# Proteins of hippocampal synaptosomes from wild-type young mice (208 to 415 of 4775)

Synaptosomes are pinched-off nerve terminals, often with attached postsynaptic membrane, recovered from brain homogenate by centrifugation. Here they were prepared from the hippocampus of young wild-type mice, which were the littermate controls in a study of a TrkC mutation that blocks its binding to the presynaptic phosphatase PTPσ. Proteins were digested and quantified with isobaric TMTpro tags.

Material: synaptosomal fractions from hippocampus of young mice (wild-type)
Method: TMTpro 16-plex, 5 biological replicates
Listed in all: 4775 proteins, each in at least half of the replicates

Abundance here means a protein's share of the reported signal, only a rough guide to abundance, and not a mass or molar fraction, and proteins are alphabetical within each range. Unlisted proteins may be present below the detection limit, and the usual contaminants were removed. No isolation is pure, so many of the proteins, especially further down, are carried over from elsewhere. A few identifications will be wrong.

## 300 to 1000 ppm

| Symbol | Protein id | Protein name | Known location |
| --- | --- | --- | --- |
| Aak1 | Q3UHJ0 | AP2-associated protein kinase 1 | cell membrane and membrane |
| Aars1 | Q8BGQ7 | Alanine--tRNA ligase, cytoplasmic | cytoplasm and nucleus |
| Abat | P61922 | 4-aminobutyrate aminotransferase, mitochondrial | mitochondrion |
| Acad9 | Q8JZN5 | Complex I assembly factor ACAD9, mitochondrial | mitochondrion |
| Acly | Q91V92 | ATP-citrate synthase | cytoplasm and cytosol |
| Acot7 | Q91V12 | Cytosolic acyl coenzyme A thioester hydrolase | cytoplasm and cytosol |
| Acsl6 | Q91WC3 | Long-chain-fatty-acid--CoA ligase 6 | mitochondrion and peroxisome |
| Actn1 | Q7TPR4 | Alpha-actinin-1 | cytoplasm and cytoskeleton |
| Actr1a | P61164 | Alpha-centractin | cytoplasm and cytoskeleton |
| Actr2 | P61161 | Actin-related protein 2 | cytoplasm and cytoskeleton |
| Actr3b | Q641P0 | Actin-related protein 3B | cytoplasm and cytoskeleton |
| Add2 | Q9QYB8 | Beta-adducin | cytoplasm and cytoskeleton |
| Afg3l2 | Q8JZQ2 | Mitochondrial inner membrane m-AAA protease component AFG3L2 | mitochondrion |
| Agap2 | Q3UHD9 | Arf-GAP with GTPase, ANK repeat and PH domain-containing protein 2 | cytoplasm and nucleus |
| Agk | Q9ESW4 | Acylglycerol kinase, mitochondrial | mitochondrion |
| Alb | P07724 | Albumin | secreted |
| Alcam | Q61490 | CD166 antigen | cell membrane and cell projection |
| Aldh1l1/Aldh1l2 | Q8R0Y6 | Cytosolic 10-formyltetrahydrofolate dehydrogenase | cytoplasm and cytosol |
| Aldh2 | P47738 | Aldehyde dehydrogenase, mitochondrial | mitochondrion |
| Aldh6a1 | Q9EQ20 | Methylmalonate-semialdehyde/malonate-semialdehyde dehydrogenase [acylating], mitochondrial | mitochondrion |
| Ank3 | G5E8K5 | Ankyrin-3 | cytoplasm and cytoskeleton |
| Anks1b | Q8BIZ1 | Ankyrin repeat and sterile alpha motif domain-containing protein 1B | cytoplasm and nucleus |
| Ap3b2 | Q9JME5 | AP-3 complex subunit beta-2 | cytoplasmic vesicle and clathrin-coated vesicle membrane |
| Ap3d1 | O54774 | AP-3 complex subunit delta-1 | cytoplasm and Golgi |
| Arf1/Arf5 | P84078 | ADP-ribosylation factor 1 | Golgi and synapse |
| Arf4/Arf1/Arf2/… | P61750 | ADP-ribosylation factor 4 | Golgi and membrane |
| Arpc1a | Q9R0Q6 | Actin-related protein 2/3 complex subunit 1A | cytoplasm and cytoskeleton |
| Arpc4 | P59999 | Actin-related protein 2/3 complex subunit 4 | cytoplasm and cytoskeleton |
| Atad3a | Q925I1 | ATPase family AAA domain-containing protein 3A | mitochondrion |
| Atp5po | Q9DB20 | ATP synthase peripheral stalk subunit OSCP, mitochondrial | mitochondrion |
| Atp8a1 | P70704 | Phospholipid-transporting ATPase IA | cytoplasmic vesicle and secretory vesicle |
| Bin1 | O08539 | Myc box-dependent-interacting protein 1 | nucleus and cytoplasm |
| Cacna2d1 | O08532 | Voltage-dependent calcium channel subunit alpha-2/delta-1 | membrane and cell membrane |
| Cadm2 | Q8BLQ9 | Cell adhesion molecule 2 | cell membrane and synapse |
| Calm2 | P0DP27 | Calmodulin-2 | cytoplasm and cytoskeleton |
| Cap1/Cap2 | P40124 | Adenylyl cyclase-associated protein 1 | cell membrane |
| Cap2 | Q9CYT6 | Adenylyl cyclase-associated protein 2 | cell membrane |
| Capza2 | P47754 | F-actin-capping protein subunit alpha-2 |  |
| Capzb | P47757 | F-actin-capping protein subunit beta | cytoplasm and cytoskeleton |
| Caskin1 | Q6P9K8 | Caskin-1 | cytoplasm |
| Cct2 | P80314 | T-complex protein 1 subunit beta | cytoplasm |
| Cct3 | P80318 | T-complex protein 1 subunit gamma | cytoplasm |
| Cct4 | P80315 | T-complex protein 1 subunit delta | cytoplasm and melanosome |
| Cct8 | P42932 | T-complex protein 1 subunit theta | cytoplasm and cytoskeleton |
| Cdc42 | P60766 | Cell division control protein 42 homolog | cell membrane and midbody |
| Cend1 | Q9JKC6 | Cell cycle exit and neuronal differentiation protein 1 | membrane |
| Cfl1 | P18760 | Cofilin-1 | nucleus and cytoplasm |
| Ckap4 | Q8BMK4 | Cytoskeleton-associated protein 4 | endoplasmic reticulum and cell membrane |
| Ckap5 | A2AGT5 | Cytoskeleton-associated protein 5 | cytoplasm and cytoskeleton |
| Clasp2 | Q8BRT1 | CLIP-associating protein 2 | cytoplasm and cytoskeleton |
| Clip1/Clip2 | Q922J3 | CAP-Gly domain-containing linker protein 1 | cytoplasm and cytoskeleton |
| Cox4i1 | P19783 | Cytochrome c oxidase subunit 4 isoform 1, mitochondrial | mitochondrion |
| Crym | O54983 | Ketimine reductase mu-crystallin | cytoplasm |
| Ctnnd2 | O35927 | Catenin delta-2 | nucleus and cell junction |
| Cttn | Q60598 | Src substrate cortactin | cytoplasm and cytoskeleton |
| Cyfip2 | Q5SQX6 | Cytoplasmic FMR1-interacting protein 2 | cytoplasm and nucleus |
| Dclk1 | Q9JLM8 | Serine/threonine-protein kinase DCLK1 |  |
| Dctn2 | Q99KJ8 | Dynactin subunit 2 | cytoplasm and cytoskeleton |
| Dlg1/Dlg4 | Q811D0 | Disks large homolog 1 | cell membrane and basolateral cell membrane |
| Dlg2 | Q91XM9 | Disks large homolog 2 | cell membrane and postsynaptic density |
| Dlg3 | P70175 | Disks large homolog 3 |  |
| Dlg4 | Q62108 | Disks large homolog 4 | cell membrane and postsynaptic density |
| Dlst | Q9D2G2 | Dihydrolipoyllysine-residue succinyltransferase component of 2-oxoglutarate dehydrogenase complex, mitochondrial | mitochondrion and nucleus |
| Dnajc6 | Q80TZ3 | Auxilin | cytoplasmic vesicle and clathrin-coated vesicle |
| Dnm1l | Q8K1M6 | Dynamin-1-like protein | cytoplasm and cytosol |
| Dpysl4 | O35098 | Dihydropyrimidinase-related protein 4 | cytoplasm |
| Dst | Q91ZU6 | Dystonin | cytoplasm and cytoskeleton |
| Echs1 | Q8BH95 | Enoyl-CoA hydratase, mitochondrial | mitochondrion |
| Eef1a2 | P62631 | Elongation factor 1-alpha 2 | endoplasmic reticulum |
| Eno2 | P17183 | Gamma-enolase | cytoplasm and cell membrane |
| Flot2 | Q60634 | Flotillin-2 | cell membrane and membrane |
| Fscn1 | Q61553 | Fascin | cytoplasm and cytosol |
| Gap43 | P06837 | Neuromodulin | cell membrane and cell projection |
| Gatd3 | Q9D172 | Glutamine amidotransferase-like class 1 domain-containing protein 3, mitochondrial | mitochondrion |
| Gdi2 | Q61598 | Rab GDP dissociation inhibitor beta | cytoplasm and membrane |
| Gna11/Gnaq | P21278 | Guanine nucleotide-binding protein subunit alpha-11 | cell membrane and cytoplasm |
| Gnb4/Gnb1/Gnb2 | P29387 | Guanine nucleotide-binding protein subunit beta-4 |  |
| Gpm6b | P35803 | Neuronal membrane glycoprotein M6-b | membrane and cell membrane |
| Grin1 | P35438 | Glutamate receptor ionotropic, NMDA 1 | cell membrane and postsynaptic cell membrane |
| Grin2b | Q01097 | Glutamate receptor ionotropic, NMDA 2B | cell membrane and postsynaptic cell membrane |
| Grm5 | Q3UVX5 | Metabotropic glutamate receptor 5 | cell membrane |
| Gstm1 | P10649 | Glutathione S-transferase Mu 1 | cytoplasm |
| Hadha | Q8BMS1 | Trifunctional enzyme subunit alpha, mitochondrial | mitochondrion |
| Homer1 | Q9Z2Y3 | Homer protein homolog 1 | cytoplasm and postsynaptic density |
| Hpca | P84075 | Neuron-specific calcium-binding protein hippocalcin | cytoplasm and cytosol |
| Hpcal4/Vsnl1 | Q8BGZ1 | Hippocalcin-like protein 4 |  |
| Hyou1 | Q9JKR6 | Hypoxia up-regulated protein 1 | endoplasmic reticulum |
| Icam5 | Q60625 | Intercellular adhesion molecule 5 | membrane |
| Idh1 | O88844 | Isocitrate dehydrogenase [NADP] cytoplasmic | cytoplasm and cytosol |
| Idh2 | P54071 | Isocitrate dehydrogenase [NADP], mitochondrial | mitochondrion |
| Idh3g | P70404 | Isocitrate dehydrogenase [NAD] subunit gamma 1, mitochondrial | mitochondrion |
| Ina | P46660 | Alpha-internexin |  |
| Iqsec1 | Q8R0S2 | IQ motif and SEC7 domain-containing protein 1 | cytoplasm and nucleus |
| Itpr1 | P11881 | Inositol 1,4,5-trisphosphate-gated calcium channel ITPR1 | endoplasmic reticulum and cytoplasmic vesicle |
| Kalrn/Trio | A2CG49 | Kalirin | cytoplasm and cytoskeleton |
| Kif2a | P28740 | Kinesin-like protein KIF2A | cytoplasm and cytoskeleton |
| Ktn1 | Q61595 | Kinectin | endoplasmic reticulum |
| L1cam | P11627 | Neural cell adhesion molecule L1 | cell membrane and cell projection |
| Letm1 | Q9Z2I0 | Mitochondrial proton/calcium exchanger protein | mitochondrion |
| Lgi1 | Q9JIA1 | Leucine-rich glioma-inactivated protein 1 | secreted and synapse |
| Lonp1 | Q8CGK3 | Lon protease homolog, mitochondrial | mitochondrion |
| Lrp1 | Q91ZX7 | Prolow-density lipoprotein receptor-related protein 1 | cell membrane and membrane |
| Lrpprc | Q6PB66 | Leucine-rich PPR motif-containing protein, mitochondrial | mitochondrion and nucleus |
| Lrrc7 | Q80TE7 | Leucine-rich repeat-containing protein 7 | cytoplasm and postsynaptic density |
| Lsamp | Q8BLK3 | Limbic system-associated membrane protein | cell membrane |
| Marcks | P26645 | Myristoylated alanine-rich C-kinase substrate | cell membrane and cytoplasm |
| Mcu | Q3UMR5 | Calcium uniporter protein, mitochondrial | mitochondrion |
| Mpp2 | Q9WV34 | MAGUK p55 subfamily member 2 | cell projection and dendrite |
| Mtcl3 | Q6NZL0 | Microtubule cross-linking factor 3 | membrane |
| Mtco2 | P00405 | Cytochrome c oxidase subunit 2 | mitochondrion |
| Mtdh | Q80WJ7 | Protein LYRIC | endoplasmic reticulum and nucleus |
| Napg | Q9CWZ7 | Gamma-soluble NSF attachment protein | membrane and Golgi |
| Ncam2 | O35136 | Neural cell adhesion molecule 2 | cell membrane |
| Ncl | P09405 | Nucleolin | nucleus and nucleolus |
| Ndrg2 | Q9QYG0 | Protein NDRG2 | cytoplasm and perinuclear region |
| Ndufa10 | Q99LC3 | NADH dehydrogenase [ubiquinone] 1 alpha subcomplex subunit 10, mitochondrial | mitochondrion |
| Ndufa4 | Q62425 | Cytochrome c oxidase subunit NDUFA4 | mitochondrion |
| Ndufa9 | Q9DC69 | NADH dehydrogenase [ubiquinone] 1 alpha subcomplex subunit 9, mitochondrial | mitochondrion |
| Ndufs3 | Q9DCT2 | NADH dehydrogenase [ubiquinone] iron-sulfur protein 3, mitochondrial | mitochondrion |
| Nefl | P08551 | Neurofilament light polypeptide | cell projection and axon |
| Nfasc | Q810U3 | Neurofascin | cell membrane |
| Nrcam | Q810U4 | Neuronal cell adhesion molecule | cell membrane and cell projection |
| Nrxn1 | Q9CS84 | Neurexin-1 | presynaptic cell membrane |
| Nrxn3/Nrxn1 | Q6P9K9 | Neurexin-3 | presynaptic cell membrane |
| Nt5dc3 | Q3UHB1 | 5'-nucleotidase domain-containing protein 3 |  |
| Oxr1 | Q4KMM3 | Oxidation resistance protein 1 | mitochondrion and nucleus |
| P4hb | P09103 | Protein disulfide-isomerase | endoplasmic reticulum and melanosome |
| Palm | Q9Z0P4 | Paralemmin-1 | cell membrane and cell projection |
| Pals2/Mpp2 | Q9JLB0 | Protein PALS2 | membrane |
| Pc | Q05920 | Pyruvate carboxylase, mitochondrial | mitochondrion |
| Pde2a | Q922S4 | cGMP-dependent 3',5'-cyclic phosphodiesterase | cytoplasm and mitochondrion |
| Pdia4 | P08003 | Protein disulfide-isomerase A4 | endoplasmic reticulum and melanosome |
| Pfkl | P12382 | ATP-dependent 6-phosphofructokinase, liver type | cytoplasm |
| Pfkp | Q9WUA3 | ATP-dependent 6-phosphofructokinase, platelet type | cytoplasm |
| Pfn2 | Q9JJV2 | Profilin-2 | cytoplasm and cytoskeleton |
| Pgam1 | Q9DBJ1 | Phosphoglycerate mutase 1 |  |
| Phb1 | P67778 | Prohibitin 1 | mitochondrion and nucleus |
| Phb2 | O35129 | Prohibitin-2 | mitochondrion and cytoplasm |
| Pi4ka | E9Q3L2 | Phosphatidylinositol 4-kinase alpha | cytoplasm and cell membrane |
| Plcb1 | Q9Z1B3 | 1-phosphatidylinositol 4,5-bisphosphate phosphodiesterase beta-1 | nucleus and cytoplasm |
| Plxna4 | Q80UG2 | Plexin-A4 | cell membrane |
| Por | P37040 | NADPH--cytochrome P450 reductase | endoplasmic reticulum |
| Ppfia3 | P60469 | Liprin-alpha-3 | cytoplasm and cytoplasmic vesicle |
| Ppib/Ppia/Ppih | P24369 | Peptidyl-prolyl cis-trans isomerase B | endoplasmic reticulum and melanosome |
| Ppp1cc/Ppp1ca/Ppp1cb | P63087 | Serine/threonine-protein phosphatase PP1-gamma catalytic subunit | cytoplasm and nucleus |
| Ppp1r9b | Q6R891 | Neurabin-2 | cytoplasm and cytoskeleton |
| Prdx1 | P35700 | Peroxiredoxin-1 | cytoplasm |
| Prdx2 | Q61171 | Peroxiredoxin-2 | cytoplasm |
| Prdx5 | P99029 | Peroxiredoxin-5, mitochondrial | mitochondrion and cytoplasm |
| Prkaca | P05132 | cAMP-dependent protein kinase catalytic subunit alpha | cytoplasm and cell membrane |
| Prkar2b/Prkar2a | P31324 | cAMP-dependent protein kinase type II-beta regulatory subunit | cytoplasm and cell membrane |
| Prkca | P20444 | Protein kinase C alpha type | cytoplasm and cell membrane |
| Psd3 | Q2PFD7 | PH and SEC7 domain-containing protein 3 | cell membrane and cell projection |
| Ptk2b | Q9QVP9 | Protein-tyrosine kinase 2-beta | cytoplasm and perinuclear region |
| Ptprs/Ptprd | B0V2N1 | Receptor-type tyrosine-protein phosphatase S | cell membrane and cell projection |
| Ptprz1 | B9EKR1 | Receptor-type tyrosine-protein phosphatase zeta | cell membrane and secreted |
| Rab10/Rab1a/Rab13/… | P61027 | Ras-related protein Rab-10 | cytoplasmic vesicle membrane and Golgi |
| Rab1a/Rab1b | P62821 | Ras-related protein Rab-1A | Golgi and endoplasmic reticulum |
| Rab2a/Rab2b | P53994 | Ras-related protein Rab-2A | endoplasmic reticulum and melanosome |
| Rab7a | P51150 | Ras-related protein Rab-7a | cytoplasmic vesicle and phagosome membrane |
| Rac1 | P63001 | Ras-related C3 botulinum toxin substrate 1 | cell membrane and melanosome |
| Rap1b | Q99JI6 | Ras-related protein Rap-1b | cell membrane and cytoplasm |
| Rap1gds1 | E9Q912 | Rap1 GTPase-GDP dissociation stimulator 1 | cytoplasm and cytosol |
| Rasal1 | Q9Z268 | RasGAP-activating-like protein 1 |  |
| Rhoa | Q9QUI0 | Transforming protein RhoA | cell membrane and cytoplasm |
| Rims1/Rims2 | Q99NE5 | Regulating synaptic membrane exocytosis protein 1 | cell membrane and synapse |
| Rock2 | P70336 | Rho-associated protein kinase 2 | cytoplasm and cell membrane |
| Rph3a | P47708 | Rabphilin-3A | cytoplasmic vesicle and secretory vesicle |
| Rpl4 | Q9D8E6 | Large ribosomal subunit protein uL4 | cytoplasm |
| Rpn1 | Q91YQ5 | Dolichyl-diphosphooligosaccharide--protein glycosyltransferase subunit 1 | endoplasmic reticulum |
| Rps27a | P62983 | Ubiquitin-ribosomal protein eS31 fusion protein | cytoplasm and nucleus |
| Rrbp1 | Q99PL5 | Ribosome-binding protein 1 | endoplasmic reticulum |
| Rtn1 | Q8K0T0 | Reticulon-1 | endoplasmic reticulum and Golgi |
| Scn2a/Scn3a | B1AWN6 | Sodium channel protein type 2 subunit alpha | cell membrane |
| Septin3 | Q9Z1S5 | Neuronal-specific septin-3 | cytoplasm and cytoskeleton |
| Sgip1 | Q8VD37 | SH3-containing GRB2-like protein 3-interacting protein 1 | membrane and clathrin-coated pit |
| Shank1 | D3YZU1 | SH3 and multiple ankyrin repeat domains protein 1 | cytoplasm and synapse |
| Sirt2 | Q8VDQ8 | NAD-dependent protein deacetylase sirtuin-2 | nucleus and cytoplasm |
| Slc12a5 | Q91V14 | Solute carrier family 12 member 5 | cell membrane and cell projection |
| Slc17a7 | Q3TXX4 | Vesicular glutamate transporter 1 | cytoplasmic vesicle and secretory vesicle |
| Slc25a11 | Q9CR62 | Mitochondrial 2-oxoglutarate/malate carrier protein | mitochondrion |
| Slc25a22 | Q9D6M3 | Mitochondrial glutamate carrier 1 | mitochondrion |
| Slc4a4 | O88343 | Electrogenic sodium bicarbonate cotransporter 1 | basolateral cell membrane and cell membrane |
| Slc8a1 | P70414 | Sodium/calcium exchanger 1 | cell membrane |
| Slc8a2 | Q8K596 | Sodium/calcium exchanger 2 | cell membrane and basolateral cell membrane |
| Sncb/Snca | Q91ZZ3 | Beta-synuclein | cytoplasm |
| Snd1 | Q78PY7 | Staphylococcal nuclease domain-containing protein 1 | cytoplasm and nucleus |
| Sptb | P15508 | Spectrin beta chain, erythrocytic | cytoplasm and cytoskeleton |
| Stx1a | O35526 | Syntaxin-1A | cytoplasmic vesicle and secretory vesicle |
| Stxbp5l | Q5DQR4 | Syntaxin-binding protein 5-like | cytoplasm and cell membrane |
| Suclg1 | Q9WUM5 | Succinate--CoA ligase [ADP/GDP-forming] subunit alpha, mitochondrial | mitochondrion |
| Sv2b | Q8BG39 | Synaptic vesicle glycoprotein 2B | cytoplasmic vesicle and secretory vesicle |
| Syne1 | Q6ZWR6 | Nesprin-1 | nucleus and cytoplasm |
| Syp | Q62277 | Synaptophysin | cytoplasmic vesicle and secretory vesicle |
| Syt2/Syt1 | P46097 | Synaptotagmin-2 | cytoplasmic vesicle and secretory vesicle |
| Tcp1 | P11983 | T-complex protein 1 subunit alpha | cytoplasm and cytosol |
| Tnr | Q8BYI9 | Tenascin-R | secreted and extracellular space |
| Tubb3/Tubb6 | Q9ERD7 | Tubulin beta-3 chain | cytoplasm and cytoskeleton |
| Uchl1 | Q9R0P9 | Ubiquitin carboxyl-terminal hydrolase isozyme L1 | cytoplasm and endoplasmic reticulum |
| Unc13a | Q4KUS2 | Protein unc-13 homolog A | cytoplasm and cell membrane |
| Uqcrc1 | Q9CZ13 | Cytochrome b-c1 complex subunit 1, mitochondrial | mitochondrion |
| Uqcrfs1 | Q9CR68 | Cytochrome b-c1 complex subunit Rieske, mitochondrial | mitochondrion |
| Usp5 | P56399 | Ubiquitin carboxyl-terminal hydrolase 5 | cytoplasm and stress granule |
| Vapa | Q9WV55 | Vesicle-associated membrane protein-associated protein A | endoplasmic reticulum and cell membrane |
| Vapb/Vapa | Q9QY76 | Vesicle-associated membrane protein-associated protein B | endoplasmic reticulum |
| Vsnl1 | P62761 | Visinin-like protein 1 |  |
| Ywhab | Q9CQV8 | 14-3-3 protein beta/alpha | cytoplasm and melanosome |
| Ywhaq | P68254 | 14-3-3 protein theta | cytoplasm |